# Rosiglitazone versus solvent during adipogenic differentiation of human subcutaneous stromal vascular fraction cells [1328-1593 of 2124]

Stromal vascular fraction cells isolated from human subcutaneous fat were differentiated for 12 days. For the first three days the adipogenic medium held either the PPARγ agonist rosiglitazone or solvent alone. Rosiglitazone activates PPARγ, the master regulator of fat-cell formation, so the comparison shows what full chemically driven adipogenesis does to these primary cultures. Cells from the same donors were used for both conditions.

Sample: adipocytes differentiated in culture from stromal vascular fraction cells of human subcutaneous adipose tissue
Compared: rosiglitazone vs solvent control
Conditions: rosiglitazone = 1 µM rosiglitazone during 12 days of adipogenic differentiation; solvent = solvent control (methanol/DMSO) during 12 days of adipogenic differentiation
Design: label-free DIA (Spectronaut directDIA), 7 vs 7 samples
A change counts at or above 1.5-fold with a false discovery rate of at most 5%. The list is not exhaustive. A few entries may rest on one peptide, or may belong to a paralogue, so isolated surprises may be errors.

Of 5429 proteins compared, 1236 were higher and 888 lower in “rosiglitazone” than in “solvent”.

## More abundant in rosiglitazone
gene	name	factor	same_direction_in
CAPN5	Calpain-5	2.5×	6/7
HCCS	Holocytochrome c-type synthase	2.5×	7/7
ATP6AP2	Renin receptor	2.5×	7/7
OSBPL1A	Oxysterol-binding protein-related protein 1	2.5×	6/7
MRPL9	Large ribosomal subunit protein bL9m	2.5×	7/7
RNLS	Renalase	2.5×	4/4
ATP9A	Probable phospholipid-transporting ATPase IIA	2.5×	6/7
PITRM1	Presequence protease, mitochondrial	2.5×	7/7
MT-CYB	Cytochrome b	2.5×	7/7
NNT	NAD(P) transhydrogenase, mitochondrial	2.5×	7/7
PPA2	Inorganic pyrophosphatase 2, mitochondrial	2.5×	7/7
MRPS14	Small ribosomal subunit protein uS14m	2.5×	7/7
RBP7	Retinoid-binding protein 7	2.5×	6/7
NDUFV1	NADH dehydrogenase [ubiquinone] flavoprotein 1, mitochondrial	2.5×	7/7
MRPL3	Large ribosomal subunit protein uL3m	2.5×	7/7
EPB41	Protein 4.1	2.5×	5/5
ACSL3	Fatty acid CoA ligase Acsl3	2.5×	7/7
APOD	Apolipoprotein D	2.5×	2/2
PHKB	Phosphorylase b kinase regulatory subunit beta	2.5×	7/7
GLUD1	Glutamate dehydrogenase 1, mitochondrial	2.5×	7/7
PCBD1	Pterin-4-alpha-carbinolamine dehydratase	2.5×	7/7
ECSIT	Evolutionarily conserved signaling intermediate in Toll pathway, mitochondrial	2.5×	6/6
MPDU1	Mannose-P-dolichol utilization defect 1 protein	2.5×	7/7
SCO1	Protein SCO1 homolog, mitochondrial	2.5×	7/7
FOXO1	Forkhead box protein O1	2.5×	6/6
LONP1	Lon protease homolog, mitochondrial	2.5×	7/7
CHCHD1	Small ribosomal subunit protein mS37	2.5×	4/4
OXNAD1	Oxidoreductase NAD-binding domain-containing protein 1	2.5×	6/6
MRPS16	Small ribosomal subunit protein bS16m	2.5×	7/7
HAGH	Hydroxyacylglutathione hydrolase, mitochondrial	2.4×	7/7
PHB2	Prohibitin-2	2.4×	7/7
TUBA1C	Tubulin alpha-1C chain	2.4×	7/7
SLC25A13	Electrogenic aspartate/glutamate antiporter SLC25A13, mitochondrial	2.4×	7/7
SCAF1	Splicing factor, arginine/serine-rich 19	2.4×	7/7
HS2ST1	Heparan sulfate 2-O-sulfotransferase 1	2.4×	7/7
SURF1	Surfeit locus protein 1	2.4×	3/3
MTPAP	Poly(A) RNA polymerase, mitochondrial	2.4×	7/7
ECI1	Enoyl-CoA delta isomerase 1, mitochondrial	2.4×	7/7
CLPTM1	Putative lipid scramblase CLPTM1	2.4×	7/7
PHB1	Prohibitin 1	2.4×	7/7
HSDL1	Inactive hydroxysteroid dehydrogenase-like protein 1	2.4×	3/3
MRPL16	Large ribosomal subunit protein uL16m	2.4×	7/7
DNAJC19	Mitochondrial import inner membrane translocase subunit TIM14	2.4×	6/6
KANK1	KN motif and ankyrin repeat domain-containing protein 1	2.4×	7/7
PCYOX1	Prenylcysteine oxidase 1	2.4×	7/7
FAR1	Fatty acyl-CoA reductase 1	2.4×	7/7
ISCU	Iron-sulfur cluster assembly enzyme ISCU	2.4×	7/7
SAMM50	Sorting and assembly machinery component 50 homolog	2.4×	7/7
CEBPB	CCAAT/enhancer-binding protein beta	2.4×	7/7
TEX2	Testis-expressed protein 2	2.4×	4/4
VDAC3	Non-selective voltage-gated ion channel VDAC3	2.4×	7/7
SYNE3	Nesprin-3	2.4×	7/7
UBR3	E3 ubiquitin-protein ligase UBR3	2.4×	6/6
CARS2	Probable cysteine--tRNA ligase, mitochondrial	2.4×	7/7
CES1	Liver carboxylesterase 1	2.4×	7/7
RAB33B	Ras-related protein Rab-33B	2.4×	7/7
MRAS	Ras-related protein M-Ras	2.4×	7/7
MRPS22	Small ribosomal subunit protein mS22	2.4×	7/7
NFS1	Cysteine desulfurase	2.4×	7/7
FXYD1	Phospholemman	2.4×	7/7
NDUFS6	NADH dehydrogenase [ubiquinone] iron-sulfur protein 6, mitochondrial	2.4×	7/7
UBE2F	NEDD8-conjugating enzyme UBE2F	2.4×	5/5
ITFG1	T-cell immunomodulatory protein	2.4×	7/7
NARS2	Asparaginyl-tRNA synthetase	2.4×	7/7
PTGES2	Prostaglandin E synthase 2	2.4×	7/7
MTX2	Metaxin-2	2.4×	7/7
NDUFB4	NADH dehydrogenase [ubiquinone] 1 beta subcomplex subunit 4	2.4×	7/7
MRPS23	Small ribosomal subunit protein mS23	2.4×	7/7
CFAP90	Cilia- and flagella-associated protein 90	2.4×	3/3
MRPL33	Large ribosomal subunit protein bL33m	2.4×	7/7
GCAT	2-amino-3-ketobutyrate coenzyme A ligase, mitochondrial	2.4×	5/5
PHKA2	Phosphorylase b kinase regulatory subunit alpha, liver isoform	2.4×	4/4
DHPS	Deoxyhypusine synthase	2.4×	7/7
DPYD	Dihydropyrimidine dehydrogenase [NADP(+)]	2.4×	7/7
BOK	Bcl-2-related ovarian killer protein	2.4×	6/7
TKT	Transketolase	2.4×	7/7
DAP3	Small ribosomal subunit protein mS29	2.3×	7/7
ADISSP	Adipose-secreted signaling protein	2.3×	7/7
ADSS1	Adenylosuccinate synthetase isozyme 1	2.3×	2/2
LAMA4	Laminin subunit alpha-4	2.3×	7/7
EXD2	Exonuclease 3'-5' domain-containing protein 2	2.3×	7/7
ELAPOR2	Endosome/lysosome-associated apoptosis and autophagy regulator family member 2	2.3×	6/6
MIX23	Protein MIX23	2.3×	7/7
RRP15	RRP15-like protein	2.3×	3/3
RAB29	Ras-related protein Rab-7L1	2.3×	7/7
MRPS26	Small ribosomal subunit protein mS26	2.3×	7/7
LDHB	L-lactate dehydrogenase B chain	2.3×	7/7
PDXK	Pyridoxal kinase	2.3×	7/7
EARS2	Nondiscriminating glutamyl-tRNA synthetase EARS2, mitochondrial	2.3×	7/7
BOLA3	BolA-like protein 3	2.3×	5/5
AKR1B1	Aldo-keto reductase family 1 member B1	2.3×	7/7
NDUFA11	NADH dehydrogenase [ubiquinone] 1 alpha subcomplex subunit 11	2.3×	7/7
G6PD	Glucose-6-phosphate 1-dehydrogenase	2.3×	7/7
TMX2	Thioredoxin-related transmembrane protein 2	2.3×	7/7
RPS29	Small ribosomal subunit protein uS14	2.3×	7/7
AMFR	E3 ubiquitin-protein ligase AMFR	2.3×	4/4
FECH	Ferrochelatase, mitochondrial	2.3×	7/7
PGAM5	Serine/threonine-protein phosphatase PGAM5, mitochondrial	2.3×	7/7
AK2	Adenylate kinase 2, mitochondrial	2.3×	7/7
ACSS3	Acyl-CoA synthetase short-chain family member 3, mitochondrial	2.3×	7/7
GGCT	Gamma-glutamylcyclotransferase	2.3×	7/7
CLPP	ATP-dependent Clp protease proteolytic subunit, mitochondrial	2.3×	7/7
PLXNA3	Plexin-A3	2.3×	3/3
SEC61G	Protein transport protein Sec61 subunit gamma	2.3×	7/7
PEX11G	Peroxisomal membrane protein 11C	2.3×	5/6
MRPS34	Small ribosomal subunit protein mS34	2.3×	7/7
NDUFA10	NADH dehydrogenase [ubiquinone] 1 alpha subcomplex subunit 10, mitochondrial	2.3×	7/7
TLN2	Talin-2	2.3×	7/7
ACAN	Aggrecan core protein	2.3×	5/5
BSCL2	Seipin	2.3×	7/7
APOOL	MICOS complex subunit MIC27	2.3×	7/7
SQLE	Squalene monooxygenase	2.3×	7/7
IARS2	Isoleucine--tRNA ligase, mitochondrial	2.3×	7/7
CYP51A1	Lanosterol 14-alpha demethylase	2.3×	7/7
ABCB7	Iron-sulfur clusters transporter ABCB7, mitochondrial	2.3×	7/7
NDUFA13	NADH dehydrogenase [ubiquinone] 1 alpha subcomplex subunit 13	2.3×	7/7
TOMM40	Mitochondrial import receptor subunit TOM40 homolog	2.3×	7/7
NDUFS5	NADH dehydrogenase [ubiquinone] iron-sulfur protein 5	2.3×	7/7
NDUFB5	NADH dehydrogenase [ubiquinone] 1 beta subcomplex subunit 5, mitochondrial	2.3×	7/7
PGP	Glycerol-3-phosphate phosphatase	2.3×	7/7
TIMM21	Mitochondrial import inner membrane translocase subunit Tim21	2.3×	7/7
MRPL21	Large ribosomal subunit protein bL21m	2.3×	7/7
NDUFB7	NADH dehydrogenase [ubiquinone] 1 beta subcomplex subunit 7	2.3×	7/7
PRG4	Proteoglycan 4	2.3×	4/4
GFER	FAD-linked sulfhydryl oxidase ALR	2.3×	7/7
PDE12	2',5'-phosphodiesterase 12	2.2×	7/7
MRPS28	Small ribosomal subunit protein bS1m	2.2×	7/7
OPA1	Dynamin-like GTPase OPA1, mitochondrial	2.2×	7/7
PRDX6	Peroxiredoxin-6	2.2×	7/7
RHOT1	Mitochondrial Rho GTPase 1	2.2×	7/7
NDUFC2	NADH dehydrogenase [ubiquinone] 1 subunit C2	2.2×	7/7
MRPL37	Large ribosomal subunit protein mL37	2.2×	7/7
RAB18	Ras-related protein Rab-18	2.2×	7/7

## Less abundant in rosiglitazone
symbol	protein	factor	same_direction_in
CPNE1	Copine-1	1.7×	7/7
GTF2A2	Transcription initiation factor IIA subunit 2	1.7×	7/7
IMPDH2	Inosine-5'-monophosphate dehydrogenase 2	1.7×	7/7
SH3D19	SH3 domain-containing protein 19	1.7×	6/7
MCM7	DNA replication licensing factor MCM7	1.7×	6/7
POTEI	POTE ankyrin domain family member I	1.7×	7/7
XRCC1	DNA repair protein XRCC1	1.7×	7/7
PRSS23	Serine protease 23	1.7×	6/6
MYADM	Myeloid-associated differentiation marker	1.7×	7/7
SLIT3	Slit homolog 3 protein	1.7×	6/7
NNMT	Nicotinamide N-methyltransferase	1.7×	7/7
GPKOW	G-patch domain and KOW motifs-containing protein	1.7×	6/6
PALM	Paralemmin-1	1.6×	7/7
MAN2A1	Alpha-mannosidase 2	1.6×	7/7
FKBP9	Peptidyl-prolyl cis-trans isomerase FKBP9	1.6×	7/7
SEC23B	Protein transport protein Sec23B	1.6×	7/7
ABLIM1	Actin-binding LIM protein 1	1.6×	7/7
NME2P1	Putative nucleoside diphosphate kinase	1.6×	5/6
TOR1AIP1	Torsin-1A-interacting protein 1	1.6×	7/7
C11orf98	Uncharacterized protein C11orf98	1.6×	5/5
XPOT	Exportin-T	1.6×	7/7
RAB32	Ras-related protein Rab-32	1.6×	7/7
NRBP1	Nuclear receptor-binding protein	1.6×	7/7
NUDT4	Diphosphoinositol polyphosphate phosphohydrolase 2	1.6×	6/7
MICAL1	[F-actin]-monooxygenase MICAL1	1.6×	7/7
YIPF4	Protein YIPF4	1.6×	7/7
HNRNPA3	Heterogeneous nuclear ribonucleoprotein A3	1.6×	7/7
UBE2Z	Ubiquitin-conjugating enzyme E2 Z	1.6×	7/7
NUCB1	Nucleobindin-1	1.6×	7/7
FAS	Tumor necrosis factor receptor superfamily member 6	1.6×	7/7
AHNAK	Neuroblast differentiation-associated protein AHNAK	1.6×	7/7
SET	Protein SET	1.6×	7/7
ERC1	ELKS/Rab6-interacting/CAST family member 1	1.6×	7/7
HNRNPA0	Heterogeneous nuclear ribonucleoprotein A0	1.6×	7/7
P4HTM	Transmembrane prolyl 4-hydroxylase	1.6×	7/7
CTTN	Src substrate cortactin	1.6×	7/7
ACTN1	Alpha-actinin-1	1.6×	7/7
MAP4	Microtubule-associated protein 4	1.6×	7/7
SASH1	SAM and SH3 domain-containing protein 1	1.6×	7/7
ACTB	Actin, cytoplasmic 1	1.6×	7/7
ARL6IP4	ADP-ribosylation factor-like protein 6-interacting protein 4	1.6×	7/7
TMOD3	Tropomodulin-3	1.6×	7/7
RAB11FIP5	Rab11 family-interacting protein 5	1.6×	7/7
STAM2	Signal transducing adapter molecule 2	1.6×	7/7
OSBPL8	Oxysterol-binding protein-related protein 8	1.6×	7/7
RBM12	RNA-binding protein 12	1.6×	7/7
PPM1F	Protein phosphatase 1F	1.6×	7/7
DAPK3	Death-associated protein kinase 3	1.6×	7/7
SMG9	Nonsense-mediated mRNA decay factor SMG9	1.6×	5/5
CLIC4	Chloride intracellular channel protein 4	1.6×	7/7
EHD4	EH domain-containing protein 4	1.6×	7/7
ENO3	Beta-enolase	1.6×	5/6
UBXN7	UBX domain-containing protein 7	1.6×	7/7
SCRN1	Secernin-1	1.6×	7/7
NEDD8	Ubiquitin-like protein NEDD8	1.6×	7/7
NRP1	Neuropilin-1	1.6×	7/7
STARD3NL	STARD3 N-terminal-like protein	1.6×	7/7
CYFIP1	Cytoplasmic FMR1-interacting protein 1	1.6×	7/7
PI4K2A	Phosphatidylinositol 4-kinase type 2-alpha	1.6×	7/7
H1-0	Histone H1.0	1.6×	7/7
SEPTIN6	Septin-6	1.6×	7/7
RNF40	E3 ubiquitin-protein ligase BRE1B	1.6×	7/7
MOCOS	Molybdenum cofactor sulfurase	1.6×	6/6
PPP1R12C	Protein phosphatase 1 regulatory subunit 12C	1.6×	7/7
NCKAP1	Nck-associated protein 1	1.6×	7/7
USP11	Ubiquitin carboxyl-terminal hydrolase 11	1.6×	7/7
GIPC1	PDZ domain-containing protein GIPC1	1.6×	7/7
TFG	Protein TFG	1.6×	7/7
GPR176	G-protein coupled receptor 176	1.6×	6/7
CHURC1	Protein Churchill	1.6×	4/4
ABI1	Abl interactor 1	1.6×	7/7
TRIM3	Tripartite motif-containing protein 3	1.6×	7/7
NFKBIB	NF-kappa-B inhibitor beta	1.6×	6/7
HEXB	Beta-hexosaminidase subunit beta	1.6×	7/7
IWS1	Protein IWS1 homolog	1.6×	7/7
ARPC5	Actin-related protein 2/3 complex subunit 5	1.6×	7/7
TMEM263	Transmembrane protein 263	1.6×	7/7
ADSS2	Adenylosuccinate synthetase isozyme 2	1.6×	7/7
BMP2K	BMP-2-inducible protein kinase	1.6×	7/7
PNP	Purine nucleoside phosphorylase	1.6×	6/7
KDELR3	ER lumen protein-retaining receptor 3	1.6×	7/7
NRAS	GTPase NRas	1.6×	7/7
RAVER1	Ribonucleoprotein PTB-binding 1	1.6×	7/7
NAGK	N-acetyl-D-glucosamine kinase	1.6×	7/7
TXNDC12	Thioredoxin domain-containing protein 12	1.6×	6/7
TP53BP2	Apoptosis-stimulating of p53 protein 2	1.6×	7/7
SRSF1	Serine/arginine-rich splicing factor 1	1.6×	7/7
CYBRD1	Plasma membrane ascorbate-dependent reductase CYBRD1	1.6×	7/7
ANTXR2	Anthrax toxin receptor 2	1.6×	7/7
DNHD1	Dynein heavy chain domain-containing protein 1	1.6×	6/7
BAX	Apoptosis regulator BAX	1.6×	7/7
NELFB	Negative elongation factor B	1.6×	7/7
TRIP10	Cdc42-interacting protein 4	1.6×	7/7
RABIF	Guanine nucleotide exchange factor MSS4	1.6×	7/7
ZDHHC20	Palmitoyltransferase ZDHHC20	1.6×	6/7
YBX3	Y-box-binding protein 3	1.6×	7/7
NELFE	Negative elongation factor E	1.6×	6/7
JOSD2	Josephin-2	1.6×	6/6
RAP2B	Ras-related protein Rap-2b	1.6×	7/7
BRD4	Bromodomain-containing protein 4	1.6×	5/5
CHMP2B	Charged multivesicular body protein 2b	1.6×	7/7
TSR2	Pre-rRNA-processing protein TSR2 homolog	1.6×	4/4
PRAF2	PRA1 family protein 2	1.6×	7/7
FILIP1L	Filamin A-interacting protein 1-like	1.6×	6/7
AIDA	Axin interactor, dorsalization-associated protein	1.6×	7/7
ITGA5	Integrin alpha-5	1.6×	6/7
GOPC	Golgi-associated PDZ and coiled-coil motif-containing protein	1.6×	7/7
ARL6IP6	ADP-ribosylation factor-like protein 6-interacting protein 6	1.6×	4/4
ADD3	Gamma-adducin	1.6×	7/7
OR9G9	Olfactory receptor 9G9	1.6×	6/7
CTBP2	C-terminal-binding protein 2	1.6×	7/7
PSIP1	PC4 and SFRS1-interacting protein	1.6×	6/6
MYO1F	Unconventional myosin-If	1.6×	7/7
DBR1	Lariat debranching enzyme	1.6×	7/7
STRN	Striatin	1.6×	7/7
TPD52L2	Tumor protein D54	1.6×	7/7
LRCH3	DISP complex protein LRCH3	1.6×	7/7
ARPC4	Actin-related protein 2/3 complex subunit 4	1.6×	7/7
SLFN5	Schlafen family member 5	1.6×	6/7
CYB5R2	NADH-cytochrome b5 reductase 2	1.6×	7/7
LASP1	LIM and SH3 domain protein 1	1.6×	7/7
DCBLD2	Discoidin, CUB and LCCL domain-containing protein 2	1.6×	7/7
EML1	Echinoderm microtubule-associated protein-like 1	1.6×	7/7
ITGA4	Integrin alpha-4	1.6×	7/7
HMGB1	High mobility group protein B1	1.6×	7/7
SEC23A	Protein transport protein Sec23A	1.6×	7/7
SPTLC1	Serine palmitoyltransferase 1	1.6×	7/7
PPIH	Peptidyl-prolyl cis-trans isomerase H	1.6×	7/7
WDR18	WD repeat-containing protein 18	1.6×	7/7
STK24	Serine/threonine-protein kinase 24	1.6×	7/7
PDE3A	cGMP-inhibited 3',5'-cyclic phosphodiesterase 3A	1.6×	5/6
IGF2BP2	Insulin-like growth factor 2 mRNA-binding protein 2	1.6×	7/7
ZNF326	DBIRD complex subunit ZNF326	1.6×	7/7